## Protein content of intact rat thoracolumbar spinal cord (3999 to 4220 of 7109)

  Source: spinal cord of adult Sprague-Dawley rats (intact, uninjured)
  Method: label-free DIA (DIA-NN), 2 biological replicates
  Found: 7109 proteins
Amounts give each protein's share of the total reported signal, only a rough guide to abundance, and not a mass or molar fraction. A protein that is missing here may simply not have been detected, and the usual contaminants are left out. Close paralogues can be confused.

| gene name | protein | abundance (ppm) | seen in |
| --- | --- | --- | --- |
| Sh3bp5l | SH3 domain-binding protein 5 | 35 | 2/2 |
| Slc7a8 | Large neutral amino acids transporter small subunit 2 | 35 | 2/2 |
| Slc38a10 | Solute carrier family 38 member 10 | 35 | 2/2 |
| Cisd3 | CDGSH iron sulfur domain 3 | 35 | 2/2 |
| Sh3gl3 | Endophilin-A3 | 35 | 2/2 |
| Lnpep | Leucyl-cystinyl aminopeptidase | 35 | 2/2 |
| Slitrk1 | SLIT and NTRK-like family, member 1 | 35 | 2/2 |
| Decr2 | Peroxisomal 2,4-dienoyl-CoA reductase [(3E)-enoyl-CoA-producing] | 35 | 2/2 |
| Iqsec2 | IQ motif and Sec7 domain ArfGEF 2 | 35 | 2/2 |
| Exosc9 | Exosome complex component RRP45 | 35 | 2/2 |
| Cstf1 | Cleavage stimulation factor subunit 1 | 35 | 2/2 |
| Csnk1a1 | Casein kinase I isoform alpha | 35 | 2/2 |
| Tmem255a | Transmembrane protein 255A | 35 | 2/2 |
| Pak3 | Serine/threonine-protein kinase PAK 3 | 35 | 2/2 |
| Ttyh3 | Protein tweety homolog | 35 | 2/2 |
| Mrpl49 | Large ribosomal subunit protein mL49 | 35 | 2/2 |
| Rps10 | Small ribosomal subunit protein eS10 | 35 | 2/2 |
| Rbm25 | RNA-binding protein 25 | 34 | 2/2 |
| Shpk | Sedoheptulokinase | 34 | 2/2 |
| Sil1 | Nucleotide exchange factor SIL1 | 34 | 2/2 |
| Gatm | Glycine amidinotransferase, mitochondrial | 34 | 2/2 |
| Gne | Bifunctional UDP-N-acetylglucosamine 2-epimerase/N-acetylmannosamine kinase | 34 | 2/2 |
| Dgkg | Diacylglycerol kinase gamma | 34 | 2/2 |
| Oga | Protein O-GlcNAcase | 34 | 2/2 |
| Tspan15 | Tetraspanin | 34 | 2/2 |
| Adpgk | ADP-dependent glucokinase | 34 | 2/2 |
| Hsd17b7 | 3-keto-steroid reductase/17-beta-hydroxysteroid dehydrogenase 7 | 34 | 2/2 |
| Sphk2 | sphingosine kinase | 34 | 2/2 |
| Tpm2 | Tropomyosin beta chain | 34 | 2/2 |
| Nt5c3a | 5'-nucleotidase | 34 | 2/2 |
| Camp | Cathelicidin antimicrobial peptide | 34 | 2/2 |
| Phyh | Phytanoyl-CoA dioxygenase, peroxisomal | 34 | 2/2 |
| Copg2 | Coatomer subunit gamma | 34 | 2/2 |
| Nop56 | Nucleolar protein 56 | 34 | 2/2 |
| Anpep | Aminopeptidase N | 34 | 2/2 |
| Kcnb2 | Potassium voltage-gated channel subfamily B member 2 | 34 | 2/2 |
| Lrrfip1 | LRR binding FLII interacting protein 1 | 34 | 2/2 |
| Stambp | STAM-binding protein | 34 | 2/2 |
| Mvd | Diphosphomevalonate decarboxylase | 34 | 2/2 |
| Car13 | Carbonic anhydrase | 34 | 2/2 |
| Sfn | Stratifin | 34 | 1/2 |
| Kctd8 | Potassium channel tetramerization domain containing 8 | 34 | 2/2 |
| Zdhhc8 | Palmitoyltransferase | 34 | 2/2 |
| Rab9a | Ras-related protein Rab-9A | 34 | 2/2 |
| Bag2 | BAG family molecular chaperone regulator 2 | 34 | 2/2 |
| Hyi | Putative hydroxypyruvate isomerase | 34 | 2/2 |
| Agpat4 | 1-acyl-sn-glycerol-3-phosphate acyltransferase delta | 34 | 2/2 |
| Tars3 | threonine--tRNA ligase | 34 | 2/2 |
| Derpc | Decreased expression in renal and prostate cancer protein | 34 | 2/2 |
| Mvb12b | Multivesicular body subunit 12B | 34 | 2/2 |
| Itgam | Integrin subunit alpha D | 34 | 2/2 |
| Hspbp1 | Hsp70-binding protein 1 | 34 | 2/2 |
| Clns1a | Methylosome subunit pICln | 34 | 2/2 |
| Cntnap4 | Contactin associated protein family member 4 | 34 | 2/2 |
| Grpel1 | GrpE protein homolog 1, mitochondrial | 34 | 2/2 |
| Inhca | Inhibitor of carbonic anhydrase | 34 | 2/2 |
| Hnrnph2 | Heterogeneous nuclear ribonucleoprotein H2 | 34 | 2/2 |
| Aup1 | Lipid droplet-regulating VLDL assembly factor AUP1 | 34 | 2/2 |
| Faah | Fatty-acid amide hydrolase 1 | 34 | 2/2 |
| Pitpnc1 | Cytoplasmic phosphatidylinositol transfer protein 1 | 34 | 2/2 |
| Lss | Terpene cyclase/mutase family member | 34 | 2/2 |
| Serpinb5 | Serpin B5 | 34 | 1/2 |
| Cdk4 | Cyclin-dependent kinase 4 | 34 | 2/2 |
| Jpt2 | Jupiter microtubule associated homolog 2 | 34 | 2/2 |
| Ascc1 | Activating signal cointegrator 1 complex subunit 1 | 34 | 2/2 |
| Sf1 | Splicing factor 1 | 34 | 2/2 |
| Hk2 | Hexokinase-2 | 34 | 2/2 |
| Sigmar1 | Sigma non-opioid intracellular receptor 1 | 34 | 2/2 |
| Ggt1 | Glutathione hydrolase 1 proenzyme | 34 | 2/2 |
| Ikbip | Inhibitor of nuclear factor kappa-B kinase-interacting protein | 34 | 2/2 |
| Anks1a | Ankyrin repeat and SAM domain-containing protein 1A | 34 | 2/2 |
| Sun2 | Sad1 and UNC84 domain containing 2 | 34 | 2/2 |
| Hmgn5 | High mobility group nucleosome-binding domain-containing protein 5 | 34 | 2/2 |
| Araf | Serine/threonine-protein kinase A-Raf | 34 | 2/2 |
| Gsdme | Gasdermin E | 34 | 2/2 |
| Syngr3 | Synaptogyrin 3 | 34 | 2/2 |
| Uba2 | SUMO-activating enzyme subunit 2 | 34 | 2/2 |
| Hnrnpr | Heterogeneous nuclear ribonucleoprotein Q | 33 | 2/2 |
| Chac2 | Putative glutathione-specific gamma-glutamylcyclotransferase 2 | 33 | 2/2 |
| Tns2 | Tensin 2 | 33 | 2/2 |
| Tbcc | Tubulin-specific chaperone C | 33 | 2/2 |
| Fgg | Fibrinogen gamma chain | 33 | 2/2 |
| Nek7 | Serine/threonine-protein kinase Nek7 | 33 | 2/2 |
| Itch | E3 ubiquitin-protein ligase | 33 | 2/2 |
| Pum1 | Pumilio homolog 1 | 33 | 2/2 |
| Vps25 | Vacuolar protein-sorting-associated protein 25 | 33 | 2/2 |
| Map2k7 | Dual specificity mitogen-activated protein kinase kinase 7 | 33 | 2/2 |
| Mief1 | Mitochondrial dynamics protein MID51 | 33 | 2/2 |
| Fam241b | Family with sequence similarity 241 member B | 33 | 2/2 |
| Ipo4 | Importin 4 | 33 | 2/2 |
| Peg10 | Paternally expressed 10 | 33 | 2/2 |
| Ngfr | Tumor necrosis factor receptor superfamily member 16 | 33 | 2/2 |
| Slc4a2 | Anion exchange protein 2 | 33 | 2/2 |
| Fchsd1 | F-BAR and double SH3 domains protein 1 | 33 | 2/2 |
| Apoc1 | Apolipoprotein C-I | 33 | 2/2 |
| Chgb | Secretogranin-1 | 33 | 2/2 |
| Prkaa2 | 5'-AMP-activated protein kinase catalytic subunit alpha-2 | 33 | 2/2 |
| Actn3 | Actinin alpha 3 | 33 | 2/2 |
| Sorbs3 | Vinexin | 33 | 2/2 |
| Upf2 | Regulator of nonsense transcripts 2 | 33 | 2/2 |
| P02761 | Major urinary protein | 33 | 2/2 |
| Rimoc1 | RAB7A interacting MON1-CCZ1 complex subunit 1 | 33 | 2/2 |
| Eif3e | Eukaryotic translation initiation factor 3 subunit E | 33 | 2/2 |
| Upf3b | UPF3B, regulator of nonsense mediated mRNA decay | 33 | 2/2 |
| Ppm1b | Protein phosphatase 1B | 33 | 2/2 |
| Plcd3 | Phosphoinositide phospholipase C | 33 | 2/2 |
| Camk4 | Calcium/calmodulin-dependent protein kinase type IV | 33 | 2/2 |
| Gpat3 | Glycerol-3-phosphate acyltransferase 3 | 33 | 2/2 |
| Cdh5 | Cadherin-5 | 33 | 2/2 |
| Pld4 | spleen exonuclease | 33 | 2/2 |
| Arfgef3 | ARFGEF family member 3 | 33 | 2/2 |
| Mtmr9 | Myotubularin-related protein 9 | 33 | 2/2 |
| Rabif | Guanine nucleotide exchange factor MSS4 | 33 | 2/2 |
| Camsap2 | Calmodulin-regulated spectrin-associated protein 2 | 33 | 2/2 |
| Pggt1b | Geranylgeranyl transferase type-1 subunit beta | 33 | 2/2 |
| Nif3l1 | NIF3-like protein 1 | 33 | 2/2 |
| Ncbp1 | Nuclear cap-binding protein subunit 1 | 33 | 2/2 |
| Brox | BRO1 domain-containing protein BROX | 33 | 2/2 |
| Tsc22d3 | TSC22 domain family protein 3 | 33 | 2/2 |
| Nrip2 | Nuclear receptor interacting protein 2 | 33 | 2/2 |
| Cdc23 | Cell division cycle protein 23 homolog | 33 | 2/2 |
| Arhgef2 | Rho guanine nucleotide exchange factor 2 | 33 | 2/2 |
| Fgfr2 | Fibroblast growth factor receptor | 33 | 2/2 |
| Plxnd1 | Plexin-D1 | 33 | 2/2 |
| Nipsnap3a | Nipsnap homolog 3B | 33 | 2/2 |
| Raph1 | Ras association (RalGDS/AF-6) and pleckstrin homology domains 1 | 33 | 2/2 |
| Dpp7 | Dipeptidyl peptidase 2 | 33 | 2/2 |
| Polr1d | DNA-directed RNA polymerases I and III subunit RPAC2 | 33 | 2/2 |
| Mrpl23 | Large ribosomal subunit protein uL23m | 33 | 2/2 |
| Clec16a | C-type lectin domain containing 16A | 33 | 2/2 |
| Steap3 | Metalloreductase STEAP3 | 33 | 2/2 |
| Hikeshi | Protein Hikeshi | 33 | 2/2 |
| Prtfdc1 | Hypoxanthine phosphoribosyltransferase | 33 | 2/2 |
| Acbd3 | Golgi resident protein GCP60 | 33 | 2/2 |
| Gabra5 | Gamma-aminobutyric acid receptor subunit alpha-5 | 33 | 2/2 |
| Psmg1 | Proteasome assembly chaperone 1 | 33 | 2/2 |
| Slc7a5 | Large neutral amino acids transporter small subunit 1 | 33 | 2/2 |
| Tpd52l1 | TPD52 like 1 | 33 | 2/2 |
| Aldh3a1 | Aldehyde dehydrogenase, dimeric NADP-preferring | 33 | 2/2 |
| Mink1 | non-specific serine/threonine protein kinase | 33 | 2/2 |
| Brd4 | Bromodomain containing 4 | 33 | 2/2 |
| Il33 | Interleukin-33 | 33 | 1/2 |
| Cdk9 | Cyclin-dependent kinase 9 | 33 | 2/2 |
| Pik3ca | Phosphatidylinositol 4,5-bisphosphate 3-kinase catalytic subunit alpha isoform | 33 | 2/2 |
| Tmed9 | Transmembrane emp24 domain-containing protein 9 | 33 | 2/2 |
| Srp9 | Signal recognition particle 9 kDa protein | 32 | 2/2 |
| Col6a3 | Collagen alpha-3(VI) chain | 32 | 2/2 |
| Synj2 | Synaptojanin-2 | 32 | 2/2 |
| Clic1 | Chloride intracellular channel protein 1 | 32 | 2/2 |
| Lrrn1 | Leucine-rich repeat neuronal protein 1 | 32 | 2/2 |
| Creg2 | Cellular repressor of E1A-stimulated genes 2 | 32 | 2/2 |
| Mapk10 | Mitogen-activated protein kinase 10 | 32 | 2/2 |
| Rnf146 | E3 ubiquitin-protein ligase RNF146 | 32 | 2/2 |
| Fmr1 | Fragile X messenger ribonucleoprotein 1 | 32 | 2/2 |
| Fsd1l | Fibronectin type III and SPRY domain containing 1-like | 32 | 2/2 |
| Abcf1 | ATP-binding cassette sub-family F member 1 | 32 | 2/2 |
| Hsbp1 | Heat shock factor-binding protein 1 | 32 | 2/2 |
| Rell1 | RELT-like 1 | 32 | 2/2 |
| Dock2 | Dedicator of cytokinesis 2 | 32 | 2/2 |
| Ache | Carboxylic ester hydrolase | 32 | 2/2 |
| ENSRNOG00000063280 | Small ribosomal subunit protein uS5 C-terminal domain-containing protein | 32 | 2/2 |
| Kpna2 | Importin subunit alpha | 32 | 2/2 |
| Cnbp | CCHC-type zinc finger nucleic acid binding protein | 32 | 2/2 |
| Qng1 | Queuosine 5'-phosphate N-glycosylase/hydrolase | 32 | 2/2 |
| Acot8 | Acyl-coenzyme A thioesterase 8 | 32 | 2/2 |
| Ppm1e | Protein phosphatase 1E | 32 | 2/2 |
| Tmco4 | Transmembrane and coiled-coil domain-containing protein 4 | 32 | 1/2 |
| Nrf1 | Nrf1 protein | 32 | 2/2 |
| Prune1 | Exopolyphosphatase PRUNE1 | 32 | 2/2 |
| Ndufaf5 | Arginine-hydroxylase NDUFAF5, mitochondrial | 32 | 2/2 |
| Cyp7b1 | 25/26-hydroxycholesterol 7alpha-hydroxylase | 32 | 2/2 |
| Nfkb1 | Nuclear factor NF-kappa-B p105 subunit | 32 | 2/2 |
| Nit1 | Deaminated glutathione amidase | 32 | 2/2 |
| Acss3 | Acyl-CoA synthetase short-chain family member 3, mitochondrial | 32 | 2/2 |
| Ankrd13d | Ankyrin repeat domain 13D | 32 | 2/2 |
| Wdr45 | WD repeat domain phosphoinositide-interacting protein 4 | 32 | 2/2 |
| Tmem222 | Transmembrane protein 222 | 32 | 2/2 |
| Igdcc4 | Immunoglobulin superfamily DCC subclass member 4 | 32 | 2/2 |
| Fam136a | Protein FAM136A | 32 | 2/2 |
| Arr3 | Arrestin-C | 32 | 2/2 |
| Slc9a6 | Sodium/hydrogen exchanger 6 | 32 | 2/2 |
| Shmt1 | Serine hydroxymethyltransferase | 32 | 2/2 |
| U2surp | U2 snRNP-associated SURP motif-containing protein | 32 | 2/2 |
| Apex1 | DNA repair nuclease/redox regulator APEX1 | 32 | 2/2 |
| Dcakd | Dephospho-CoA kinase domain-containing protein | 32 | 2/2 |
| Slc4a3 | Anion exchange protein 3 | 32 | 2/2 |
| Fbxo45 | F-box/SPRY domain-containing protein 1 | 32 | 2/2 |
| Rras2 | RAS related 2 | 32 | 2/2 |
| Ly6h | Lymphocyte antigen 6H | 32 | 2/2 |
| Sgcb | Beta-sarcoglycan | 32 | 1/2 |
| Myh2 | Myosin-2 | 32 | 1/2 |
| Hpca | Neuron-specific calcium-binding protein hippocalcin | 32 | 2/2 |
| Nt5c2 | Cytosolic purine 5'-nucleotidase | 32 | 2/2 |
| Pip4k2c | Phosphatidylinositol 5-phosphate 4-kinase type-2 gamma | 32 | 2/2 |
| Fndc10 | Fibronectin type III domain-containing protein 10 | 32 | 2/2 |
| Ap1s2 | AP complex subunit sigma | 32 | 2/2 |
| Enpp3 | Ectonucleotide pyrophosphatase/phosphodiesterase family member 3 | 32 | 1/2 |
| Mrpl3 | Large ribosomal subunit protein uL3m | 32 | 2/2 |
| Agps | Alkyldihydroxyacetonephosphate synthase, peroxisomal | 32 | 2/2 |
| Vps33a | Vacuolar protein sorting-associated protein 33A | 32 | 2/2 |
| Prpf31 | U4/U6 small nuclear ribonucleoprotein Prp31 | 32 | 2/2 |
| Nr2c2ap | Nuclear receptor 2C2-associated protein | 32 | 2/2 |
| Mid1ip1 | Mid1-interacting protein 1 | 32 | 2/2 |
| Gstm2 | Glutathione S-transferase Mu 2 | 32 | 2/2 |
| Aacs | Acetoacetyl-CoA synthetase | 32 | 2/2 |
| Xdh | xanthine dehydrogenase | 32 | 2/2 |
| Rbfox2 | RNA binding protein fox-1 homolog 2 | 32 | 2/2 |
| Chmp2b | Charged multivesicular body protein 2B | 32 | 2/2 |
| Thbs1 | Thrombospondin-1 | 32 | 2/2 |
| Gbp7 | Guanylate binding protein 7 | 32 | 2/2 |
| Scarb2 | Lysosome membrane protein 2 | 32 | 2/2 |
| Cpeb2 | Cytoplasmic polyadenylation element binding protein 2 | 31 | 2/2 |
| Gprc5b | G protein-coupled receptor, class C, group 5, member B | 31 | 2/2 |
| Slc25a27 | Solute carrier family 25, member 27 | 31 | 2/2 |
| Dstyk | Dual serine/threonine and tyrosine protein kinase | 31 | 2/2 |
| Tmem143 | Transmembrane protein 143 | 31 | 2/2 |
| Ctsg | Cathepsin G | 31 | 2/2 |
| Irf2bp1 | Interferon regulatory factor 2 binding protein 1 | 31 | 2/2 |
| Crbn | Protein cereblon | 31 | 2/2 |
| Dpcd | Protein DPCD | 31 | 2/2 |
| Notch2 | Neurogenic locus notch homolog protein 2 | 31 | 2/2 |
| Fkbp15 | peptidylprolyl isomerase | 31 | 2/2 |